## Homo sapiens B4DS79, cDNA FLJ56828, highly similar to Adapter-relatedprotein complex 1 beta-1 subunit

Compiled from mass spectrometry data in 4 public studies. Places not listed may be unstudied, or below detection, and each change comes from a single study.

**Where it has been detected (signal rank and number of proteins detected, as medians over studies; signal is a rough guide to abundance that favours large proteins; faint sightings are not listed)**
* hTERT-BJ-5ta fibroblasts  no. 1100 of 2300 (1 study)
* macrophages  no. 2300 of 3900 (1 study)
* HepG2 cells  no. 4200 of 7800 (1 study)
* U-87 MG cells  no. 4200 of 7400 (1 study)
* HaCaT cells  no. 4800 of 8400 (1 study)
* HEK293 cells  no. 4800 of 8200 (1 study)
* PC-3 cells  no. 4800 of 7500 (1 study)
* A549 cells  no. 5100 of 8200 (1 study)

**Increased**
* day 12 of hepatogenic differentiation vs day 0 undifferentiated, in human induced pluripotent stem cells undergoing hepatogenic differentiation: 1.6-fold (n=4)
* day 12 of HC3X differentiation vs day 0 undifferentiated, in human induced pluripotent stem cells undergoing hepatogenic differentiation: 1.7-fold (n=4)
* day 20 of HC3X differentiation vs day 0 undifferentiated, in human induced pluripotent stem cells undergoing hepatogenic differentiation: 1.7-fold (n=4)